Caenorhabditis elegans C49C3.4 – EGF-like domain-containing protein [Q9XUF9]

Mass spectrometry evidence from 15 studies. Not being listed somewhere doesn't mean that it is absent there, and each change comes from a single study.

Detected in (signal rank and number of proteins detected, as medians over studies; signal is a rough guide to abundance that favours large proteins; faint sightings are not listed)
- intestine	no. 560 of 2100 (1 study)
- young adult	no. 1000 of 5200 (2 studies)
- whole animal	no. 1600 of 6000 (1 study)
- whole body	no. 2000 of 5100 (3 studies, 1900 to 2600)
- dauer larva	no. 1600 of 3100 (1 study)
- larva	no. 1700 of 3300 (1 study)
- whole organism	no. 2300 of 4100 (4 studies, 2100 to 2600)

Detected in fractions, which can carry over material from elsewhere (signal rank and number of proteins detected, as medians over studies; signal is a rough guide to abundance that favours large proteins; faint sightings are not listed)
- whole-animal lysate, soluble fraction	no. 830 of 4000 (1 study)

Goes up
- adult day 10 vs adult day 5 [single whole adult Caenorhabditis elegans worms]: 3.4-fold (n=10)
- UV-B (60 mJ/cm2, 6 h) vs mock treatment [whole L1 larvae of Caenorhabditis elegans (wild type N2)]: 2-fold (n=5)
- UV-B (60 mJ/cm2, 6 h) vs mock treatment [whole L1 larvae of Caenorhabditis elegans lin-52(n771) mutants]: 1.9-fold (n=5)
- day 5 vs day 1 of adulthood, wild type [whole adult C. elegans worms]: 1.8-fold (n=4)
- day 15 vs day 1 of adulthood, wild type [whole adult C. elegans worms]: 1.7-fold (n=4)
- daf-2(e1370) vs wild type, both at day 15 of adulthood [whole adult C. elegans worms]: 1.6-fold (n=4)
- adult day 12 vs adult day 2, both control RNAi [whole adult Caenorhabditis elegans worms fed E. coli HT115]: 1.7-fold (n=5)
- 200 µg/mL silica nanoparticles vs water mock control [whole 4-day-old adult Caenorhabditis elegans EG1285 unc-47p::GFP GABAergic reporter worms]: 1.8-fold (n=6)

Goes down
- ncl-1 RNAi vs control RNAi at adult day 6 [whole adult Caenorhabditis elegans worms fed E. coli HT115]: 1.7-fold (n=5)

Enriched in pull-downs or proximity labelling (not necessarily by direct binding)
- Sip1 pull-down vs pre-immune serum control, at 37 °C [antiserum co-immunoprecipitations from lysate of mixed-stage Caenorhabditis elegans worms]: 5.7-fold (n=3)
- Hsp16.2 pull-down vs pre-immune serum control, at 37 °C [antiserum co-immunoprecipitations from lysate of mixed-stage Caenorhabditis elegans worms]: 3.4-fold (n=3)

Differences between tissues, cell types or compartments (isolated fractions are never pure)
- gonad vs intestine, single-worm tissue [Caenorhabditis elegans]: quantified only in intestine, 1 worm (n=6)
- gonad vs intestine, tissue pooled from five worms [Caenorhabditis elegans]: quantified only in intestine, 5 worms (n=4)
- gonad vs intestine [Caenorhabditis elegans]: quantified only in intestine (n=3)